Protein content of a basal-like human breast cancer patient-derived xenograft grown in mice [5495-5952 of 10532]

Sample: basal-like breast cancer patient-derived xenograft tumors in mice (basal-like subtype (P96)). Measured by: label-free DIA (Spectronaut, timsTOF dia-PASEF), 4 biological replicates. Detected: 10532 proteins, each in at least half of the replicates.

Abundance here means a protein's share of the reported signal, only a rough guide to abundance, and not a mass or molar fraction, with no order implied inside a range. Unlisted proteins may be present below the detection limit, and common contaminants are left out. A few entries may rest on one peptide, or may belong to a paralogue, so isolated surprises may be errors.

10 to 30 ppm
{"Gene": "ABCC1", "Matched species": "Homo sapiens"}
{"Gene": "Acadm", "Matched species": "Mus musculus"}
{"Gene": "Acads", "Matched species": "Mus musculus"}
{"Gene": "Aco1", "Matched species": "Mus musculus"}
{"Gene": "ACOT2", "Matched species": "Homo sapiens"}
{"Gene": "Acox1", "Matched species": "Mus musculus"}
{"Gene": "Acsl1", "Matched species": "Mus musculus"}
{"Gene": "ACTR5", "Matched species": "Homo sapiens"}
{"Gene": "ADD3", "Matched species": "Homo sapiens"}
{"Gene": "ADGRL2", "Matched species": "Homo sapiens"}
{"Gene": "Adh1", "Matched species": "Mus musculus"}
{"Gene": "ADPGK", "Matched species": "Homo sapiens"}
{"Gene": "ADSS1", "Matched species": "Homo sapiens"}
{"Gene": "AGFG2", "Matched species": "Homo sapiens"}
{"Gene": "Agrn", "Matched species": "Mus musculus"}
{"Gene": "Ak3", "Matched species": "Mus musculus"}
{"Gene": "Aldh1a1", "Matched species": "Mus musculus"}
{"Gene": "Aldh3a2", "Matched species": "Mus musculus"}
{"Gene": "Aldh4a1", "Matched species": "Mus musculus"}
{"Gene": "ANKIB1", "Matched species": "Homo sapiens"}
{"Gene": "ANKRD16", "Matched species": "Homo sapiens"}
{"Gene": "ANLN", "Matched species": "Homo sapiens"}
{"Gene": "AP4B1", "Matched species": "Homo sapiens"}
{"Gene": "Arhgap39", "Matched species": "Mus musculus"}
{"Gene": "ARHGEF10L", "Matched species": "Homo sapiens"}
{"Gene": "ARNT", "Matched species": "Homo sapiens"}
{"Gene": "Arpin", "Matched species": "Mus musculus"}
{"Gene": "ATG3", "Matched species": "Homo sapiens"}
{"Gene": "Atp1a1", "Matched species": "Mus musculus"}
{"Gene": "Atp1b3", "Matched species": "Mus musculus"}
{"Gene": "Atp5pf", "Matched species": "Mus musculus"}
{"Gene": "Atp6v1b2", "Matched species": "Mus musculus"}
{"Gene": "ATXN1L", "Matched species": "Homo sapiens"}
{"Gene": "AUTS2", "Matched species": "Homo sapiens"}
{"Gene": "B2M", "Matched species": "Homo sapiens"}
{"Gene": "B3GLCT", "Matched species": "Homo sapiens"}
{"Gene": "BAG4", "Matched species": "Homo sapiens"}
{"Gene": "BIRC2", "Matched species": "Homo sapiens"}
{"Gene": "BPTF", "Matched species": "Homo sapiens"}
{"Gene": "BSPRY", "Matched species": "Homo sapiens"}
{"Gene": "BUB1B", "Matched species": "Homo sapiens"}
{"Gene": "C1s1", "Matched species": "Mus musculus"}
{"Gene": "CAB39L", "Matched species": "Homo sapiens"}
{"Gene": "CAMKK1", "Matched species": "Homo sapiens"}
{"Gene": "CAMSAP1", "Matched species": "Homo sapiens"}
{"Gene": "Cars1", "Matched species": "Mus musculus"}
{"Gene": "CASZ1", "Matched species": "Homo sapiens"}
{"Gene": "Cc2d1a", "Matched species": "Mus musculus"}
{"Gene": "CC2D1B", "Matched species": "Homo sapiens"}
{"Gene": "Ccdc22", "Matched species": "Mus musculus"}
{"Gene": "CCDC71L", "Matched species": "Homo sapiens"}
{"Gene": "CCDC80", "Matched species": "Homo sapiens"}
{"Gene": "CCDC85C", "Matched species": "Homo sapiens"}
{"Gene": "Cct7", "Matched species": "Mus musculus"}
{"Gene": "Cd14", "Matched species": "Mus musculus"}
{"Gene": "CD58", "Matched species": "Homo sapiens"}
{"Gene": "Cdk1", "Matched species": "Mus musculus"}
{"Gene": "CDK2AP1", "Matched species": "Homo sapiens"}
{"Gene": "CDKN2AIPNL", "Matched species": "Homo sapiens"}
{"Gene": "Cep152", "Matched species": "Mus musculus"}
{"Gene": "Cert1", "Matched species": "Mus musculus"}
{"Gene": "CERT1", "Matched species": "Homo sapiens"}
{"Gene": "CGGBP1", "Matched species": "Homo sapiens"}
{"Gene": "CHKB", "Matched species": "Homo sapiens"}
{"Gene": "CHUK", "Matched species": "Homo sapiens"}
{"Gene": "CIAO3", "Matched species": "Homo sapiens"}
{"Gene": "CIB1", "Matched species": "Homo sapiens"}
{"Gene": "CIP2A", "Matched species": "Homo sapiens"}
{"Gene": "CIT", "Matched species": "Homo sapiens"}
{"Gene": "Clec3b", "Matched species": "Mus musculus"}
{"Gene": "COA7", "Matched species": "Homo sapiens"}
{"Gene": "COG3", "Matched species": "Homo sapiens"}
{"Gene": "COG4", "Matched species": "Homo sapiens"}
{"Gene": "Cog8", "Matched species": "Mus musculus"}
{"Gene": "COMMD1", "Matched species": "Homo sapiens"}
{"Gene": "Copg1", "Matched species": "Mus musculus"}
{"Gene": "COPRS", "Matched species": "Homo sapiens"}
{"Gene": "CORO2A", "Matched species": "Homo sapiens"}
{"Gene": "Cpxm1", "Matched species": "Mus musculus"}
{"Gene": "CRADD", "Matched species": "Homo sapiens"}
{"Gene": "Crtap", "Matched species": "Mus musculus"}
{"Gene": "CRTC1", "Matched species": "Homo sapiens"}
{"Gene": "Csf1r", "Matched species": "Mus musculus"}
{"Gene": "CSNK1G3", "Matched species": "Homo sapiens"}
{"Gene": "Cspg4", "Matched species": "Mus musculus"}
{"Gene": "Csrp3", "Matched species": "Mus musculus"}
{"Gene": "CWC22", "Matched species": "Homo sapiens"}
{"Gene": "Cyb5a", "Matched species": "Mus musculus"}
{"Gene": "CYP27A1", "Matched species": "Homo sapiens"}
{"Gene": "Czib", "Matched species": "Mus musculus"}
{"Gene": "Dars1", "Matched species": "Mus musculus"}
{"Gene": "DCAF11", "Matched species": "Homo sapiens"}
{"Gene": "DCAKD", "Matched species": "Homo sapiens"}
{"Gene": "DCP1A", "Matched species": "Homo sapiens"}
{"Gene": "Dcps", "Matched species": "Mus musculus"}
{"Gene": "DDHD2", "Matched species": "Homo sapiens"}
{"Gene": "DEF6", "Matched species": "Homo sapiens"}
{"Gene": "DENND6A", "Matched species": "Homo sapiens"}
{"Gene": "DFFB", "Matched species": "Homo sapiens"}
{"Gene": "DGAT1", "Matched species": "Homo sapiens"}
{"Gene": "DHRS1", "Matched species": "Homo sapiens"}
{"Gene": "DHRS13", "Matched species": "Homo sapiens"}
{"Gene": "DHX34", "Matched species": "Homo sapiens"}
{"Gene": "Dlst", "Matched species": "Mus musculus"}
{"Gene": "DNAJB2", "Matched species": "Homo sapiens"}
{"Gene": "DNAJC30", "Matched species": "Homo sapiens"}
{"Gene": "Dock2", "Matched species": "Mus musculus"}
{"Gene": "Dock8", "Matched species": "Mus musculus"}
{"Gene": "DPP9", "Matched species": "Homo sapiens"}
{"Gene": "DTNB", "Matched species": "Homo sapiens"}
{"Gene": "DTNBP1", "Matched species": "Homo sapiens"}
{"Gene": "DXO", "Matched species": "Homo sapiens"}
{"Gene": "Dync1li1", "Matched species": "Mus musculus"}
{"Gene": "ECE1", "Matched species": "Homo sapiens"}
{"Gene": "Eci1", "Matched species": "Mus musculus"}
{"Gene": "Eea1", "Matched species": "Mus musculus"}
{"Gene": "EIF4G3", "Matched species": "Homo sapiens"}
{"Gene": "Eif6", "Matched species": "Mus musculus"}
{"Gene": "Eloa", "Matched species": "Mus musculus"}
{"Gene": "ELOVL5", "Matched species": "Homo sapiens"}
{"Gene": "ELP4", "Matched species": "Homo sapiens"}
{"Gene": "Emc2", "Matched species": "Mus musculus"}
{"Gene": "ENG", "Matched species": "Homo sapiens"}
{"Gene": "ENPP1", "Matched species": "Homo sapiens"}
{"Gene": "Epb42", "Matched species": "Mus musculus"}
{"Gene": "EPG5", "Matched species": "Homo sapiens"}
{"Gene": "Epn2", "Matched species": "Mus musculus"}
{"Gene": "ERCC6L", "Matched species": "Homo sapiens"}
{"Gene": "Esam", "Matched species": "Mus musculus"}
{"Gene": "ESS2", "Matched species": "Homo sapiens"}
{"Gene": "ETV3", "Matched species": "Homo sapiens"}
{"Gene": "FABP7", "Matched species": "Homo sapiens"}
{"Gene": "FADS3", "Matched species": "Homo sapiens"}
{"Gene": "FAM117B", "Matched species": "Homo sapiens"}
{"Gene": "FAM177A1", "Matched species": "Homo sapiens"}
{"Gene": "FAM210A", "Matched species": "Homo sapiens"}
{"Gene": "FAM91A1", "Matched species": "Homo sapiens"}
{"Gene": "FANCI", "Matched species": "Homo sapiens"}
{"Gene": "Farsa", "Matched species": "Mus musculus"}
{"Gene": "FBXL19", "Matched species": "Homo sapiens"}
{"Gene": "FBXO30", "Matched species": "Homo sapiens"}
{"Gene": "FCHSD2", "Matched species": "Homo sapiens"}
{"Gene": "FHIT", "Matched species": "Homo sapiens"}
{"Gene": "FKBP7", "Matched species": "Homo sapiens"}
{"Gene": "FKBPL", "Matched species": "Homo sapiens"}
{"Gene": "Fnbp1", "Matched species": "Mus musculus"}
{"Gene": "FOXP1", "Matched species": "Homo sapiens"}
{"Gene": "FRK", "Matched species": "Homo sapiens"}
{"Gene": "FRYL", "Matched species": "Homo sapiens"}
{"Gene": "Fstl1", "Matched species": "Mus musculus"}
{"Gene": "GATA3", "Matched species": "Homo sapiens"}
{"Gene": "GATAD1", "Matched species": "Homo sapiens"}
{"Gene": "Gba1", "Matched species": "Mus musculus"}
{"Gene": "Gbp2", "Matched species": "Mus musculus"}
{"Gene": "Gclm", "Matched species": "Mus musculus"}
{"Gene": "GDAP2", "Matched species": "Homo sapiens"}
{"Gene": "GEMIN6", "Matched species": "Homo sapiens"}
{"Gene": "GLCCI1", "Matched species": "Homo sapiens"}
{"Gene": "Gna13", "Matched species": "Mus musculus"}
{"Gene": "GNB4", "Matched species": "Homo sapiens"}
{"Gene": "GNL3L", "Matched species": "Homo sapiens"}
{"Gene": "GORAB", "Matched species": "Homo sapiens"}
{"Gene": "GPALPP1", "Matched species": "Homo sapiens"}
{"Gene": "GPAT4", "Matched species": "Homo sapiens"}
{"Gene": "GPATCH4", "Matched species": "Homo sapiens"}
{"Gene": "GPD1L", "Matched species": "Homo sapiens"}
{"Gene": "GRAMD1A", "Matched species": "Homo sapiens"}
{"Gene": "GRPEL2", "Matched species": "Homo sapiens"}
{"Gene": "Gsdmd", "Matched species": "Mus musculus"}
{"Gene": "GSDMD", "Matched species": "Homo sapiens"}
{"Gene": "Gstm3", "Matched species": "Mus musculus"}
{"Gene": "Gstz1", "Matched species": "Mus musculus"}
{"Gene": "GUSB", "Matched species": "Homo sapiens"}
{"Gene": "HACD2", "Matched species": "Homo sapiens"}
{"Gene": "HAUS3", "Matched species": "Homo sapiens"}
{"Gene": "Hcls1", "Matched species": "Mus musculus"}
{"Gene": "HERC2", "Matched species": "Homo sapiens"}
{"Gene": "HLTF", "Matched species": "Homo sapiens"}
{"Gene": "Hnrnpa0", "Matched species": "Mus musculus"}
{"Gene": "Hnrnpll", "Matched species": "Mus musculus"}
{"Gene": "HOMER3", "Matched species": "Homo sapiens"}
{"Gene": "Hpgds", "Matched species": "Mus musculus"}
{"Gene": "Hsbp1", "Matched species": "Mus musculus"}
{"Gene": "Hsd17b11", "Matched species": "Mus musculus"}
{"Gene": "Hsd17b12", "Matched species": "Mus musculus"}
{"Gene": "Hspa4", "Matched species": "Mus musculus"}
{"Gene": "Huwe1", "Matched species": "Mus musculus"}
{"Gene": "Hydin", "Matched species": "Mus musculus"}
{"Gene": "Igfbp7", "Matched species": "Mus musculus"}
{"Gene": "IKBIP", "Matched species": "Homo sapiens"}
{"Gene": "IKBKB", "Matched species": "Homo sapiens"}
{"Gene": "INIP", "Matched species": "Homo sapiens"}
{"Gene": "INTS8", "Matched species": "Homo sapiens"}
{"Gene": "IQCA1", "Matched species": "Homo sapiens"}
{"Gene": "Itgb2", "Matched species": "Mus musculus"}
{"Gene": "ITGB4", "Matched species": "Homo sapiens"}
{"Gene": "ITGB8", "Matched species": "Homo sapiens"}
{"Gene": "ITPRID2", "Matched species": "Homo sapiens"}
{"Gene": "JUND", "Matched species": "Homo sapiens"}
{"Gene": "Kars1", "Matched species": "Mus musculus"}
{"Gene": "KATNA1", "Matched species": "Homo sapiens"}
{"Gene": "Kcna10", "Matched species": "Mus musculus"}
{"Gene": "KIAA1191", "Matched species": "Homo sapiens"}
{"Gene": "KIF13A", "Matched species": "Homo sapiens"}
{"Gene": "KIF15", "Matched species": "Homo sapiens"}
{"Gene": "Klhl41", "Matched species": "Mus musculus"}
{"Gene": "KLRG2", "Matched species": "Homo sapiens"}
{"Gene": "LENG9", "Matched species": "Homo sapiens"}
{"Gene": "Lgals3bp", "Matched species": "Mus musculus"}
{"Gene": "Lgals9", "Matched species": "Mus musculus"}
{"Gene": "LGR6", "Matched species": "Homo sapiens"}
{"Gene": "LIAT1", "Matched species": "Homo sapiens"}
{"Gene": "LIG4", "Matched species": "Homo sapiens"}
{"Gene": "LIMD1", "Matched species": "Homo sapiens"}
{"Gene": "LIMK1", "Matched species": "Homo sapiens"}
{"Gene": "LLPH", "Matched species": "Homo sapiens"}
{"Gene": "Lmod1", "Matched species": "Mus musculus"}
{"Gene": "Loxhd1", "Matched species": "Mus musculus"}
{"Gene": "LPCAT3", "Matched species": "Homo sapiens"}
{"Gene": "Lrch1", "Matched species": "Mus musculus"}
{"Gene": "LRCH3", "Matched species": "Homo sapiens"}
{"Gene": "LRCH4", "Matched species": "Homo sapiens"}
{"Gene": "LRIF1", "Matched species": "Homo sapiens"}
{"Gene": "LRSAM1", "Matched species": "Homo sapiens"}
{"Gene": "LTF", "Matched species": "Homo sapiens"}
{"Gene": "LYRM2", "Matched species": "Homo sapiens"}
{"Gene": "LZTR1", "Matched species": "Homo sapiens"}
{"Gene": "MAD2L1BP", "Matched species": "Homo sapiens"}
{"Gene": "MAFG", "Matched species": "Homo sapiens"}
{"Gene": "MAGI3", "Matched species": "Homo sapiens"}
{"Gene": "MARS2", "Matched species": "Homo sapiens"}
{"Gene": "Mat2b", "Matched species": "Mus musculus"}
{"Gene": "MBLAC2", "Matched species": "Homo sapiens"}
{"Gene": "MBNL1", "Matched species": "Homo sapiens"}
{"Gene": "MBOAT2", "Matched species": "Homo sapiens"}
{"Gene": "MCL1", "Matched species": "Homo sapiens"}
{"Gene": "MEAF6", "Matched species": "Homo sapiens"}
{"Gene": "MED21", "Matched species": "Homo sapiens"}
{"Gene": "MED30", "Matched species": "Homo sapiens"}
{"Gene": "MED9", "Matched species": "Homo sapiens"}
{"Gene": "Meioc", "Matched species": "Mus musculus"}
{"Gene": "Mga", "Matched species": "Mus musculus"}
{"Gene": "Mical1", "Matched species": "Mus musculus"}
{"Gene": "MICAL3", "Matched species": "Homo sapiens"}
{"Gene": "Mix23", "Matched species": "Mus musculus"}
{"Gene": "Mmp12", "Matched species": "Mus musculus"}
{"Gene": "Mmp2", "Matched species": "Mus musculus"}
{"Gene": "MNAT1", "Matched species": "Homo sapiens"}
{"Gene": "MPDZ", "Matched species": "Homo sapiens"}
{"Gene": "Mpst", "Matched species": "Mus musculus"}
{"Gene": "MRC1", "Matched species": "Homo sapiens"}
{"Gene": "MROH1", "Matched species": "Homo sapiens"}
{"Gene": "MTCL2", "Matched species": "Homo sapiens"}
{"Gene": "MTFR1", "Matched species": "Homo sapiens"}
{"Gene": "MTG1", "Matched species": "Homo sapiens"}
{"Gene": "MTIF3", "Matched species": "Homo sapiens"}
{"Gene": "MTX3", "Matched species": "Homo sapiens"}
{"Gene": "MVK", "Matched species": "Homo sapiens"}
{"Gene": "Myg1", "Matched species": "Mus musculus"}
{"Gene": "Myom1", "Matched species": "Mus musculus"}
{"Gene": "MYOM2", "Matched species": "Homo sapiens"}
{"Gene": "Nap1l1", "Matched species": "Mus musculus"}
{"Gene": "NAT1", "Matched species": "Homo sapiens"}
{"Gene": "NCAPD3", "Matched species": "Homo sapiens"}
{"Gene": "Ncf4", "Matched species": "Mus musculus"}
{"Gene": "NCKIPSD", "Matched species": "Homo sapiens"}
{"Gene": "NCOA2", "Matched species": "Homo sapiens"}
{"Gene": "NDC80", "Matched species": "Homo sapiens"}
{"Gene": "Ndufa10", "Matched species": "Mus musculus"}
{"Gene": "NDUFAF1", "Matched species": "Homo sapiens"}
{"Gene": "NDUFB11", "Matched species": "Homo sapiens"}
{"Gene": "NF2", "Matched species": "Homo sapiens"}
{"Gene": "NHSL1", "Matched species": "Homo sapiens"}
{"Gene": "NME7", "Matched species": "Homo sapiens"}
{"Gene": "NMT2", "Matched species": "Homo sapiens"}
{"Gene": "NOM1", "Matched species": "Homo sapiens"}
{"Gene": "Npepps", "Matched species": "Mus musculus"}
{"Gene": "NSD3", "Matched species": "Homo sapiens"}
{"Gene": "Nsdhl", "Matched species": "Mus musculus"}
{"Gene": "NSUN4", "Matched species": "Homo sapiens"}
{"Gene": "NT5DC3", "Matched species": "Homo sapiens"}
{"Gene": "NUDT6", "Matched species": "Homo sapiens"}
{"Gene": "NUDT8", "Matched species": "Homo sapiens"}
{"Gene": "ODF2", "Matched species": "Homo sapiens"}
{"Gene": "Ormdl2", "Matched species": "Mus musculus"}
{"Gene": "OTULIN", "Matched species": "Homo sapiens"}
{"Gene": "P3h3", "Matched species": "Mus musculus"}
{"Gene": "P4ha2", "Matched species": "Mus musculus"}
{"Gene": "PARP2", "Matched species": "Homo sapiens"}
{"Gene": "PARS2", "Matched species": "Homo sapiens"}
{"Gene": "PAXIP1", "Matched species": "Homo sapiens"}
{"Gene": "PDE6D", "Matched species": "Homo sapiens"}
{"Gene": "Pdhx", "Matched species": "Mus musculus"}
{"Gene": "Pdlim2", "Matched species": "Mus musculus"}
{"Gene": "Pea15", "Matched species": "Mus musculus"}
{"Gene": "Pepd", "Matched species": "Mus musculus"}
{"Gene": "PEX5", "Matched species": "Homo sapiens"}
{"Gene": "PFKFB4", "Matched species": "Homo sapiens"}
{"Gene": "PHC3", "Matched species": "Homo sapiens"}
{"Gene": "PI4K2B", "Matched species": "Homo sapiens"}
{"Gene": "Picalm", "Matched species": "Mus musculus"}
{"Gene": "PIK3R2", "Matched species": "Homo sapiens"}
{"Gene": "Pkn1", "Matched species": "Mus musculus"}
{"Gene": "PLCE1", "Matched species": "Homo sapiens"}
{"Gene": "PLCG2", "Matched species": "Homo sapiens"}
{"Gene": "Pld3", "Matched species": "Mus musculus"}
{"Gene": "Plek", "Matched species": "Mus musculus"}
{"Gene": "PLS1", "Matched species": "Homo sapiens"}
{"Gene": "PNISR", "Matched species": "Homo sapiens"}
{"Gene": "PNPLA6", "Matched species": "Homo sapiens"}
{"Gene": "POGLUT2", "Matched species": "Homo sapiens"}
{"Gene": "POMGNT2", "Matched species": "Homo sapiens"}
{"Gene": "Ppid", "Matched species": "Mus musculus"}
{"Gene": "PPM1H", "Matched species": "Homo sapiens"}
{"Gene": "PPP1R18", "Matched species": "Homo sapiens"}
{"Gene": "PPP6R1", "Matched species": "Homo sapiens"}
{"Gene": "PRIM1", "Matched species": "Homo sapiens"}
{"Gene": "PRKCD", "Matched species": "Homo sapiens"}
{"Gene": "PRMT9", "Matched species": "Homo sapiens"}
{"Gene": "PSEN1", "Matched species": "Homo sapiens"}
{"Gene": "Psmb1", "Matched species": "Mus musculus"}
{"Gene": "PSMB9", "Matched species": "Homo sapiens"}
{"Gene": "Psmd5", "Matched species": "Mus musculus"}
{"Gene": "PTGR3", "Matched species": "Homo sapiens"}
{"Gene": "Ptprc", "Matched species": "Mus musculus"}
{"Gene": "Pxdn", "Matched species": "Mus musculus"}
{"Gene": "PXK", "Matched species": "Homo sapiens"}
{"Gene": "PXN", "Matched species": "Homo sapiens"}
{"Gene": "Qars1", "Matched species": "Mus musculus"}
{"Gene": "R3HCC1", "Matched species": "Homo sapiens"}
{"Gene": "Rab32", "Matched species": "Mus musculus"}
{"Gene": "RABEPK", "Matched species": "Homo sapiens"}
{"Gene": "RABGAP1L", "Matched species": "Homo sapiens"}
{"Gene": "RABGGTB", "Matched species": "Homo sapiens"}
{"Gene": "RANBP6", "Matched species": "Homo sapiens"}
{"Gene": "RAPGEF2", "Matched species": "Homo sapiens"}
{"Gene": "RASAL2", "Matched species": "Homo sapiens"}
{"Gene": "RC3H1", "Matched species": "Homo sapiens"}
{"Gene": "REEP6", "Matched species": "Homo sapiens"}
{"Gene": "Rel", "Matched species": "Mus musculus"}
{"Gene": "RETSAT", "Matched species": "Homo sapiens"}
{"Gene": "RHBDD2", "Matched species": "Homo sapiens"}
{"Gene": "RIGI", "Matched species": "Homo sapiens"}
{"Gene": "RIOK2", "Matched species": "Homo sapiens"}
{"Gene": "RNF25", "Matched species": "Homo sapiens"}
{"Gene": "ROCK1", "Matched species": "Homo sapiens"}
{"Gene": "RPP14", "Matched species": "Homo sapiens"}
{"Gene": "Rras", "Matched species": "Mus musculus"}
{"Gene": "RSBN1L", "Matched species": "Homo sapiens"}
{"Gene": "RSRC1", "Matched species": "Homo sapiens"}
{"Gene": "Saa4", "Matched species": "Mus musculus"}
{"Gene": "SBF1", "Matched species": "Homo sapiens"}
{"Gene": "SCGB2A2", "Matched species": "Homo sapiens"}
{"Gene": "SCRN3", "Matched species": "Homo sapiens"}
{"Gene": "SDF2", "Matched species": "Homo sapiens"}
{"Gene": "SEC22A", "Matched species": "Homo sapiens"}
{"Gene": "Selenom", "Matched species": "Mus musculus"}
{"Gene": "Septin4", "Matched species": "Mus musculus"}
{"Gene": "Serpina10", "Matched species": "Mus musculus"}
{"Gene": "SFXN3", "Matched species": "Homo sapiens"}
{"Gene": "SH3D19", "Matched species": "Homo sapiens"}
{"Gene": "SIGIRR", "Matched species": "Homo sapiens"}
{"Gene": "SIN3B", "Matched species": "Homo sapiens"}
{"Gene": "SIPA1L3", "Matched species": "Homo sapiens"}
{"Gene": "SIRPA", "Matched species": "Homo sapiens"}
{"Gene": "SLC11A2", "Matched species": "Homo sapiens"}
{"Gene": "SLC25A20", "Matched species": "Homo sapiens"}
{"Gene": "SLC25A35", "Matched species": "Homo sapiens"}
{"Gene": "Slc27a1", "Matched species": "Mus musculus"}
{"Gene": "SLC30A6", "Matched species": "Homo sapiens"}
{"Gene": "SLC39A10", "Matched species": "Homo sapiens"}
{"Gene": "SLC4A11", "Matched species": "Homo sapiens"}
{"Gene": "SLC67A1", "Matched species": "Homo sapiens"}
{"Gene": "SLC9A1", "Matched species": "Homo sapiens"}
{"Gene": "SLU7", "Matched species": "Homo sapiens"}
{"Gene": "SMAP", "Matched species": "Homo sapiens"}
{"Gene": "SNAP47", "Matched species": "Homo sapiens"}
{"Gene": "Snx1", "Matched species": "Mus musculus"}
{"Gene": "SNX30", "Matched species": "Homo sapiens"}
{"Gene": "Sod2", "Matched species": "Mus musculus"}
{"Gene": "Spon1", "Matched species": "Mus musculus"}
{"Gene": "Sqstm1", "Matched species": "Mus musculus"}
{"Gene": "SRFBP1", "Matched species": "Homo sapiens"}
{"Gene": "Ssr4", "Matched species": "Mus musculus"}
{"Gene": "Stat1", "Matched species": "Mus musculus"}
{"Gene": "STK38L", "Matched species": "Homo sapiens"}
{"Gene": "STX10", "Matched species": "Homo sapiens"}
{"Gene": "Sumf1", "Matched species": "Mus musculus"}
{"Gene": "SUMF1", "Matched species": "Homo sapiens"}
{"Gene": "SUSD2", "Matched species": "Homo sapiens"}
{"Gene": "SYF2", "Matched species": "Homo sapiens"}
{"Gene": "Syk", "Matched species": "Mus musculus"}
{"Gene": "TAF7", "Matched species": "Homo sapiens"}
{"Gene": "TAF9B", "Matched species": "Homo sapiens"}
{"Gene": "TAMM41", "Matched species": "Homo sapiens"}
{"Gene": "TBC1D10A", "Matched species": "Homo sapiens"}
{"Gene": "TBC1D20", "Matched species": "Homo sapiens"}
{"Gene": "TBC1D22A", "Matched species": "Homo sapiens"}
{"Gene": "TCEA3", "Matched species": "Homo sapiens"}
{"Gene": "TCEAL5/TCEAL3", "Matched species": "Homo sapiens"}
{"Gene": "TFE3", "Matched species": "Homo sapiens"}
{"Gene": "TGOLN2", "Matched species": "Homo sapiens"}
{"Gene": "THG1L", "Matched species": "Homo sapiens"}
{"Gene": "TIGAR", "Matched species": "Homo sapiens"}
{"Gene": "TK1", "Matched species": "Homo sapiens"}
{"Gene": "TMEM126B", "Matched species": "Homo sapiens"}
{"Gene": "Tmem43", "Matched species": "Mus musculus"}
{"Gene": "TNFRSF10B", "Matched species": "Homo sapiens"}
{"Gene": "Tnks1bp1", "Matched species": "Mus musculus"}
{"Gene": "Tomm34", "Matched species": "Mus musculus"}
{"Gene": "TP53BP2", "Matched species": "Homo sapiens"}
{"Gene": "TPCN2", "Matched species": "Homo sapiens"}
{"Gene": "TPPP", "Matched species": "Homo sapiens"}
{"Gene": "TRAPPC11", "Matched species": "Homo sapiens"}
{"Gene": "TRAPPC12", "Matched species": "Homo sapiens"}
{"Gene": "TRIM16", "Matched species": "Homo sapiens"}
{"Gene": "TRIM21", "Matched species": "Homo sapiens"}
{"Gene": "TRIM24", "Matched species": "Homo sapiens"}
{"Gene": "Trim72", "Matched species": "Mus musculus"}
{"Gene": "TRMT11", "Matched species": "Homo sapiens"}
{"Gene": "TSPYL5", "Matched species": "Homo sapiens"}
{"Gene": "TSR2", "Matched species": "Homo sapiens"}
{"Gene": "Tsr2", "Matched species": "Mus musculus"}
{"Gene": "TSSC4", "Matched species": "Homo sapiens"}
{"Gene": "TTC5", "Matched species": "Homo sapiens"}
{"Gene": "TTYH1", "Matched species": "Homo sapiens"}
{"Gene": "TUT7", "Matched species": "Homo sapiens"}
{"Gene": "Twf2", "Matched species": "Mus musculus"}
{"Gene": "TYW5", "Matched species": "Homo sapiens"}
{"Gene": "Uba1y", "Matched species": "Mus musculus"}
{"Gene": "UBE2S", "Matched species": "Homo sapiens"}
{"Gene": "Ube2v1", "Matched species": "Mus musculus"}
{"Gene": "UBR1", "Matched species": "Homo sapiens"}
{"Gene": "UBR3", "Matched species": "Homo sapiens"}
{"Gene": "URB2", "Matched species": "Homo sapiens"}
{"Gene": "USE1", "Matched species": "Homo sapiens"}
{"Gene": "USP3", "Matched species": "Homo sapiens"}
{"Gene": "USP6NL", "Matched species": "Homo sapiens"}
{"Gene": "Vcan", "Matched species": "Mus musculus"}
{"Gene": "VMA12", "Matched species": "Homo sapiens"}
{"Gene": "VPS37C", "Matched species": "Homo sapiens"}
{"Gene": "Wdfy1", "Matched species": "Mus musculus"}
{"Gene": "WDFY3", "Matched species": "Homo sapiens"}
{"Gene": "WDR59", "Matched species": "Homo sapiens"}
{"Gene": "WDR89", "Matched species": "Homo sapiens"}
{"Gene": "WEE1", "Matched species": "Homo sapiens"}
{"Gene": "WIPF2", "Matched species": "Homo sapiens"}
{"Gene": "WWC3", "Matched species": "Homo sapiens"}
{"Gene": "XPC", "Matched species": "Homo sapiens"}
{"Gene": "XRN1", "Matched species": "Homo sapiens"}
{"Gene": "XXYLT1", "Matched species": "Homo sapiens"}
{"Gene": "YDJC", "Matched species": "Homo sapiens"}
{"Gene": "YIF1A", "Matched species": "Homo sapiens"}
{"Gene": "ZBTB33", "Matched species": "Homo sapiens"}
{"Gene": "ZC3H7A", "Matched species": "Homo sapiens"}
{"Gene": "ZC3HAV1L", "Matched species": "Homo sapiens"}
{"Gene": "ZNF629", "Matched species": "Homo sapiens"}
{"Gene": "Zwilch", "Matched species": "Mus musculus"}